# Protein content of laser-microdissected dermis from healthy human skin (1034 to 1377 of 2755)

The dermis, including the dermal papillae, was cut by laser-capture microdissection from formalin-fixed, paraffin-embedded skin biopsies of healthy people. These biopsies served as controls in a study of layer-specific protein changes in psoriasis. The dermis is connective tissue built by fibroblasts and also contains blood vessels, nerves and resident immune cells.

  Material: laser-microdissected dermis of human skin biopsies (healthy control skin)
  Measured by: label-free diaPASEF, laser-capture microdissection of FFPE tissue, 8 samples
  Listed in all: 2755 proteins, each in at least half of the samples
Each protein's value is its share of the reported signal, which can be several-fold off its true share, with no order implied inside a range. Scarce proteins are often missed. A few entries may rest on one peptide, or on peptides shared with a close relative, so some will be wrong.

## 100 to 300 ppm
CASP14 (Caspase-14); DNM1L (Dynamin-1-like protein); GPX1 (Glutathione peroxidase 1); IDH2 (Isocitrate dehydrogenase [NADP], mitochondrial); OAS3 (2'-5'-oligoadenylate synthase 3); PSMD1 (26S proteasome non-ATPase regulatory subunit 1); RARS1 (Arginine--tRNA ligase, cytoplasmic); TMED10 (Transmembrane emp24 domain-containing protein 10); TOR1AIP1 (Torsin-1A-interacting protein 1).

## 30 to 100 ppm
ACADM (Medium-chain specific acyl-CoA dehydrogenase, mitochondrial); ACE (Angiotensin-converting enzyme); ACOT2 (Acyl-coenzyme A thioesterase 2, mitochondrial); ACOT7 (Cytosolic acyl coenzyme A thioester hydrolase); ACTL6A (Actin-like protein 6A); ADIRF (Adipogenesis regulatory factor); ADSS2 (Adenylosuccinate synthetase isozyme 2); AGL (Glycogen debranching enzyme); AGT (Angiotensinogen); AIDA (Axin interactor, dorsalization-associated protein); AIFM1 (Apoptosis-inducing factor 1, mitochondrial); ANKFY1 (Rabankyrin-5); ANO6 (Anoctamin-6); ANP32A (Acidic leucine-rich nuclear phosphoprotein 32 family member A).
ANP32B (Acidic leucine-rich nuclear phosphoprotein 32 family member B); ANP32E (Acidic leucine-rich nuclear phosphoprotein 32 family member E); ANXA8L1 (Annexin A8-like protein 1); AP1B1 (AP-1 complex subunit beta-1); APMAP (Adipocyte plasma membrane-associated protein); ARCN1 (Coatomer subunit delta); ARF5 (ADP-ribosylation factor 5); ARF6 (ADP-ribosylation factor 6); ARFIP1 (Arfaptin-1); ARPC1A (Actin-related protein 2/3 complex subunit 1A); ASPH (Aspartyl/asparaginyl beta-hydroxylase); ASS1 (Argininosuccinate synthase); ATP1B3 (Sodium/potassium-transporting ATPase subunit beta-3); ATP6V0D1 (V-type proton ATPase subunit d 1).
ATP6V1G1 (V-type proton ATPase subunit G 1); BAG3 (BAG family molecular chaperone regulator 3); BAG6 (Large proline-rich protein BAG6); BDH2 (Dehydrogenase/reductase SDR family member 6); BLMH (Bleomycin hydrolase); BROX (BRO1 domain-containing protein BROX); C7 (Complement component C7); C8B (Complement component C8 beta chain); CALU (Calumenin); CAVIN2 (Caveolae-associated protein 2); CCAR2 (Cell cycle and apoptosis regulator protein 2); CD14 (Monocyte differentiation antigen CD14); CD74 (HLA class II histocompatibility antigen gamma chain); CHIC2 (Cysteine-rich hydrophobic domain-containing protein 2).
CKMT1A (Creatine kinase U-type, mitochondrial); CLIC4 (Chloride intracellular channel protein 4); COMP (Cartilage oligomeric matrix protein); COPG1 (Coatomer subunit gamma-1); COX5A (Cytochrome c oxidase subunit 5A, mitochondrial); CPB2 (Carboxypeptidase B2); CPPED1 (Serine/threonine-protein phosphatase CPPED1); CPQ (Carboxypeptidase Q); CPVL (Probable serine carboxypeptidase CPVL); CRABP2 (Cellular retinoic acid-binding protein 2); CRAT (Carnitine O-acetyltransferase); CRK (Adapter molecule crk); CRKL (Crk-like protein); CRYL1 (Lambda-crystallin homolog).
CSDE1 (Cold shock domain-containing protein E1); CSE1L (Exportin-2); CSK (Tyrosine-protein kinase CSK); CSPG4 (Chondroitin sulfate proteoglycan 4); CSTF2 (Cleavage stimulation factor subunit 2); CTNNB1 (Catenin beta-1); CUTA (Protein CutA); CXCL14 (C-X-C motif chemokine 14); CYB5B (Cytochrome b5 type B); CYC1 (Cytochrome c1, heme protein, mitochondrial); CYCS (Cytochrome c); CYRIB (CYFIP-related Rac1 interactor B); CZIB (CXXC motif containing zinc binding protein); DCPS (m7GpppX diphosphatase).
DDX42 (ATP-dependent RNA helicase DDX42); DDX5 (Probable ATP-dependent RNA helicase DDX5); DDX6 (Probable ATP-dependent RNA helicase DDX6); DHX15 (ATP-dependent RNA helicase DHX15); DNM1 (Dynamin-1); DPY19L1 (Protein C-mannosyl-transferase DPY19L1); DPYD (Dihydropyrimidine dehydrogenase [NADP(+)]); DST (Dystonin); DYNLRB1 (Dynein light chain roadblock-type 1); ECM1 (Extracellular matrix protein 1); EDC4 (Enhancer of mRNA-decapping protein 4); EEA1 (Early endosome antigen 1); EFHD2 (EF-hand domain-containing protein D2); EHD3 (EH domain-containing protein 3).
EIF1 (Eukaryotic translation initiation factor 1); EIF3B (Eukaryotic translation initiation factor 3 subunit B); EIF3E (Eukaryotic translation initiation factor 3 subunit E); EIF3G (Eukaryotic translation initiation factor 3 subunit G); EIF4A2 (Eukaryotic initiation factor 4A-II); EIF4G1 (Eukaryotic translation initiation factor 4 gamma 1); EIF4G2 (Eukaryotic translation initiation factor 4 gamma 2); EIF6 (Eukaryotic translation initiation factor 6); EMILIN2 (EMILIN-2); EML2 (Echinoderm microtubule-associated protein-like 2); ENO2 (Gamma-enolase); EPB41L3 (Band 4.1-like protein 3); EPRS1 (Bifunctional glutamate/proline--tRNA ligase); EPS8L2 (Epidermal growth factor receptor kinase substrate 8-like protein 2).
ERAP1 (Endoplasmic reticulum aminopeptidase 1); ERLIN2 (Erlin-2); ESYT2 (Extended synaptotagmin-2); ETF1 (Eukaryotic peptide chain release factor subunit 1); ETFA (Electron transfer flavoprotein subunit alpha, mitochondrial); ETHE1 (Persulfide dioxygenase ETHE1, mitochondrial); F2 (Prothrombin); FARSB (Phenylalanine--tRNA ligase beta subunit); FBL (rRNA 2'-O-methyltransferase fibrillarin); FBLN7 (Fibulin-7); FDXR (NADPH:adrenodoxin oxidoreductase, mitochondrial); FGF2 (Fibroblast growth factor 2); FIS1 (Mitochondrial fission 1 protein); FKBP10 (Peptidyl-prolyl cis-trans isomerase FKBP10).
FLG2 (Filaggrin-2); FLII (Protein flightless-1 homolog); FLOT1 (Flotillin-1); G3BP1 (Ras GTPase-activating protein-binding protein 1); GALM (Galactose mutarotase); GARS1 (Glycine--tRNA ligase); GCN1 (Stalled ribosome sensor GCN1); GMPS (GMP synthase [glutamine-hydrolyzing]); GNA13 (Guanine nucleotide-binding protein subunit alpha-13); GNPDA1 (Glucosamine-6-phosphate deaminase 1); GRB2 (Growth factor receptor-bound protein 2); GSS (Glutathione synthetase); HDAC2 (Histone deacetylase 2); HEXB (Beta-hexosaminidase subunit beta).
HIBADH (3-hydroxyisobutyrate dehydrogenase, mitochondrial); HIBCH (3-hydroxyisobutyryl-CoA hydrolase, mitochondrial); HINT1 (Adenosine 5'-monophosphoramidase HINT1); HINT2 (Adenosine 5'-monophosphoramidase HINT2); HLA-C (HLA class I histocompatibility antigen, C alpha chain); HLA-DRB1 (HLA class II histocompatibility antigen, DRB1 beta chain); HNRNPF (Heterogeneous nuclear ribonucleoprotein F); HNRNPH2 (Heterogeneous nuclear ribonucleoprotein H2); HPRT1 (Hypoxanthine-guanine phosphoribosyltransferase); HRNR (Hornerin); HS3ST1 (Heparan sulfate glucosamine 3-O-sulfotransferase 1); HS3ST3A1 (Heparan sulfate glucosamine 3-O-sulfotransferase 3A1); HSD17B4 (Peroxisomal multifunctional enzyme type 2); HSPA12A (Heat shock 70 kDa protein 12A).
HSPA4 (Heat shock 70 kDa protein 4); HSPB6 (Heat shock protein beta-6); HTRA2 (Serine protease HTRA2, mitochondrial); HYOU1 (Hypoxia up-regulated protein 1); IARS1 (Isoleucine--tRNA ligase, cytoplasmic); IARS2 (Isoleucine--tRNA ligase, mitochondrial); IDH3A (Isocitrate dehydrogenase [NAD] subunit alpha, mitochondrial); IFI16 (Gamma-interferon-inducible protein 16); IGFALS (Insulin-like growth factor-binding protein complex acid labile subunit); IGHA2 (Immunoglobulin heavy constant alpha 2); IGKV1-6 (Immunoglobulin kappa variable 1-6); IGKV1D-33 (Immunoglobulin kappa variable 1D-33); IGKV3D-15 (Immunoglobulin kappa variable 3D-15); IGLL1 (Immunoglobulin lambda-like polypeptide 1).
IGLV1-51 (Immunoglobulin lambda variable 1-51); IL16 (Pro-interleukin-16); IMPDH2 (Inosine-5'-monophosphate dehydrogenase 2); IQGAP2 (Ras GTPase-activating-like protein IQGAP2); ISLR (Immunoglobulin superfamily containing leucine-rich repeat protein); ITGAV (Integrin alpha-V); ITGB2 (Integrin beta-2); ITIH5 (Inter-alpha-trypsin inhibitor heavy chain H5); KPNA4 (Importin subunit alpha-3); KTN1 (Kinectin); LAMB1 (Laminin subunit beta-1); LAMB3 (Laminin subunit beta-3); LAMP1 (Lysosome-associated membrane glycoprotein 1); LBP (Lipopolysaccharide-binding protein).
LIMA1 (LIM domain and actin-binding protein 1); LMAN2 (Vesicular integral-membrane protein VIP36); LNPK (Endoplasmic reticulum junction formation protein lunapark); LRPPRC (Leucine-rich PPR motif-containing protein, mitochondrial); LTBP1 (Latent-transforming growth factor beta-binding protein 1); MAP1A (Microtubule-associated protein 1A); MAP7D1 (MAP7 domain-containing protein 1); MAT2B (Methionine adenosyltransferase 2 subunit beta); MBNL1 (Muscleblind-like protein 1); ME1 (NADP-dependent malic enzyme); ME2 (NAD-dependent malic enzyme, mitochondrial); MFAP5 (Microfibrillar-associated protein 5); MFGE8 (Lactadherin); MMP14 (Matrix metalloproteinase-14).
MTAP (S-methyl-5'-thioadenosine phosphorylase); MTCH2 (Mitochondrial carrier homolog 2); MTDH (Protein LYRIC); MXRA5 (Matrix-remodeling-associated protein 5); MYH14 (Myosin-14); NACA (Nascent polypeptide-associated complex subunit alpha, muscle-specific form); NAE1 (NEDD8-activating enzyme E1 regulatory subunit); NANS (N-acetylneuraminate-9-phosphate synthase); NAP1L4 (Nucleosome assembly protein 1-like 4); NAPA (Alpha-soluble NSF attachment protein); NCKAP1 (Nck-associated protein 1); NDUFA9 (NADH dehydrogenase [ubiquinone] 1 alpha subcomplex subunit 9, mitochondrial); NDUFS2 (NADH dehydrogenase [ubiquinone] iron-sulfur protein 2, mitochondrial); NDUFS3 (NADH dehydrogenase [ubiquinone] iron-sulfur protein 3, mitochondrial).
NES (Nestin); NIBAN1 (Protein Niban 1); NMT1 (Glycylpeptide N-tetradecanoyltransferase 1); NNT (NAD(P) transhydrogenase, mitochondrial); NOP56 (Nucleolar protein 56); NSF (Vesicle-fusing ATPase); NUDC (Nuclear migration protein nudC); NUDT16 (U8 snoRNA-decapping enzyme); NUDT5 (ADP-sugar pyrophosphatase); NUP93 (Nuclear pore complex protein Nup93); NUTF2 (Nuclear transport factor 2); OAT (Ornithine aminotransferase, mitochondrial); PAFAH1B3 (Platelet-activating factor acetylhydrolase IB subunit alpha1); PDAP1 (28 kDa heat- and acid-stable phosphoprotein).
PDCD10 (Programmed cell death protein 10); PDCD6 (Programmed cell death protein 6); PDLIM4 (PDZ and LIM domain protein 4); PDLIM5 (PDZ and LIM domain protein 5); PEA15 (Astrocytic phosphoprotein PEA-15); PECAM1 (Platelet endothelial cell adhesion molecule); PEF1 (Peflin); PEPD (Xaa-Pro dipeptidase); PFKM (ATP-dependent 6-phosphofructokinase, muscle type); PGM1 (Phosphoglucomutase-1); PLBD1 (Phospholipase B-like 1); PML (Protein PML); PNP (Purine nucleoside phosphorylase); PPM1F (Protein phosphatase 1F).
PPP1CB (Serine/threonine-protein phosphatase PP1-beta catalytic subunit); PPP3R1 (Calcineurin subunit B type 1); PPT1 (Palmitoyl-protein thioesterase 1); PRAF2 (PRA1 family protein 2); PRDX4 (Peroxiredoxin-4); PREP (Prolyl endopeptidase); PRKAA1 (5'-AMP-activated protein kinase catalytic subunit alpha-1); PROS1 (Vitamin K-dependent protein S); PRPS2 (Ribose-phosphate pyrophosphokinase 2); PSMB2 (Proteasome subunit beta type-2); PSMB6 (Proteasome subunit beta type-6); PSMB9 (Proteasome subunit beta type-9); PSMC4 (26S proteasome regulatory subunit 6B); PSMC5 (26S proteasome regulatory subunit 8).
PSMC6 (26S proteasome regulatory subunit 10B); PSMD12 (26S proteasome non-ATPase regulatory subunit 12); PSMD13 (26S proteasome non-ATPase regulatory subunit 13); PSMD6 (26S proteasome non-ATPase regulatory subunit 6); PSPC1 (Paraspeckle component 1); PTGFRN (Prostaglandin F2 receptor negative regulator); PTGR1 (Prostaglandin reductase 1); PTPA (Serine/threonine-protein phosphatase 2A activator); PUF60 (Poly(U)-binding-splicing factor PUF60); QARS1 (Glutamine--tRNA ligase); QKI (KH domain-containing RNA-binding protein QKI); QPCT (Glutaminyl-peptide cyclotransferase); RAB2A (Ras-related protein Rab-2A); RAB35 (Ras-related protein Rab-35).
RAB5A (Ras-related protein Rab-5A); RAB6A (Ras-related protein Rab-6A); RALB (Ras-related protein Ral-B); RALY (RNA-binding protein Raly); RBBP7 (Histone-binding protein RBBP7); RBM39 (RNA-binding protein 39); RCN1 (Reticulocalbin-1); RECQL (ATP-dependent DNA helicase Q1); RHOA (Transforming protein RhoA); RPA1 (Replication protein A 70 kDa DNA-binding subunit); RPA2 (Replication protein A 32 kDa subunit); RPL21 (Large ribosomal subunit protein eL21); RPL24 (Large ribosomal subunit protein eL24); RPL5 (Large ribosomal subunit protein uL18).
RPLP1 (Large ribosomal subunit protein P1); RPS11 (Small ribosomal subunit protein uS17); RPS23 (Small ribosomal subunit protein uS12); RPS6KA3 (Ribosomal protein S6 kinase alpha-3); RTRAF (RNA transcription, translation and transport factor protein); SAMM50 (Sorting and assembly machinery component 50 homolog); SAR1A (Small COPII coat GTPase SAR1A); SARNP (SAP domain-containing ribonucleoprotein); SBSN (Suprabasin); SCARB2 (Lysosome membrane protein 2); SEC31A (Protein transport protein Sec31A); SEPTIN8 (Septin-8); SERBP1 (SERPINE1 mRNA-binding protein 1); SERPINA4 (Kallistatin).
SERPINB9 (Serpin B9); SF3A1 (Splicing factor 3A subunit 1); SGSH (N-sulphoglucosamine sulphohydrolase); SH3GLB1 (Endophilin-B1); SLC2A1 (Solute carrier family 2, facilitated glucose transporter member 1); SLC8A1 (Sodium/calcium exchanger 1); SNRNP200 (U5 small nuclear ribonucleoprotein 200 kDa helicase); SNRPB (Small nuclear ribonucleoprotein-associated proteins B and B'); SNRPE (Small nuclear ribonucleoprotein E); SNU13 (NHP2-like protein 1); SNX18 (Sorting nexin-18); SRRM2 (Serine/arginine repetitive matrix protein 2); SRRT (Serrate RNA effector molecule homolog); SSRP1 (FACT complex subunit SSRP1).
STAB1 (Stabilin-1); STAT1 (Signal transducer and activator of transcription 1-alpha/beta); STAT3 (Signal transducer and activator of transcription 3); STING1 (Stimulator of interferon genes protein); STMN1 (Stathmin); STT3A (Dolichyl-diphosphooligosaccharide--protein glycosyltransferase subunit STT3A); SUMO2 (Small ubiquitin-related modifier 2); SYNE3 (Nesprin-3); TES (Testin); TFG (Protein TFG); TGFB1I1 (Transforming growth factor beta-1-induced transcript 1 protein); THRAP3 (Thyroid hormone receptor-associated protein 3); THY1 (Thy-1 membrane glycoprotein); TMED2 (Transmembrane emp24 domain-containing protein 2).
TNFAIP2 (Tumor necrosis factor alpha-induced protein 2); TNPO1 (Transportin-1); TNS2 (Tensin-2); TPR (Nucleoprotein TPR); TPT1 (Translationally-controlled tumor protein); TRA2B (Transformer-2 protein homolog beta); TST (Thiosulfate sulfurtransferase); TTLL12 (Tubulin--tyrosine ligase-like protein 12); TXNDC17 (Thioredoxin domain-containing protein 17); TXNL1 (Thioredoxin-like protein 1); TXNRD1 (Thioredoxin reductase 1, cytoplasmic); U2AF1 (Splicing factor U2AF 35 kDa subunit); UAP1 (UDP-N-acetylhexosamine pyrophosphorylase); UBE2I (SUMO-conjugating enzyme UBC9).
UBE2M (NEDD8-conjugating enzyme Ubc12); UBR4 (E3 ubiquitin-protein ligase UBR4); UBXN1 (UBX domain-containing protein 1); UFL1 (E3 UFM1-protein ligase 1); UGGT1 (UDP-glucose:glycoprotein glucosyltransferase 1); UNC45A (Protein unc-45 homolog A); VDAC1 (Non-selective voltage-gated ion channel VDAC1); VPS29 (Vacuolar protein sorting-associated protein 29); VTA1 (Vacuolar protein sorting-associated protein VTA1 homolog); WDR41 (WD repeat-containing protein 41); WIPF1 (WAS/WASL-interacting protein family member 1); XPO1 (Exportin-1); XRN2 (5'-3' exoribonuclease 2).